Oryza sativa LOC_Os03g20750, Mitochondrial import receptor subunit TOM40, putative, expressed [Q10M45]

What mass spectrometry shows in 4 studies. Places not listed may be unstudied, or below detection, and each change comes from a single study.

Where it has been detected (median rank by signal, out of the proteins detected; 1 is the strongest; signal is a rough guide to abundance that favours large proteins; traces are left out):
* shoot  no. 1700 of 4300 (1 study)
* shoot (Oryza sativa with Rhizoctonia solani)  no. 2300 of 4300 (1 study)
* leaf  no. 3000 of 6200 (3 studies, 2000 to 4200)